# Small ribosomal subunit protein eS21 (rps21) in Danio rerio [Q7ZUG5]

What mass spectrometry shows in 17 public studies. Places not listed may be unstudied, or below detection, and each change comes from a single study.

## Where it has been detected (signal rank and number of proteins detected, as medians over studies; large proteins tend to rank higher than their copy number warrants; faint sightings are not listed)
  endothelial cells  #68 of 2000 (1 study)
  embryo  #170 of 3800 (3 studies, 66 to 620)
  liver  #280 of 5200 (1 study)
  brain  #120 of 800 (1 study)
  larva  #550 of 3700 (2 studies, 290 to 820)
  larval trunk  #730 of 5700 (1 study)
  eye  #520 of 1700 (2 studies, 330 to 700)
  atrium  #1100 of 5300 (1 study)
  PAC2 cells  #1200 of 6400 (1 study)
  ventricle  #1100 of 5000 (1 study)
  testis  #600 of 1100 (1 study)
  retina  #760 of 1300 (1 study)
  sperm  #2300 of 4700 (1 study)

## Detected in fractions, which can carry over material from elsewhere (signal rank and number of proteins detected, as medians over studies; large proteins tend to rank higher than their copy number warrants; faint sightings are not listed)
  lens, cortex  #190 of 1600 (1 study)
  lens, nucleus  #250 of 1500 (1 study)

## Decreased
  bbs1 knockout vs wild type — whole eyes of adult zebrafish — 1.6-fold (n=4)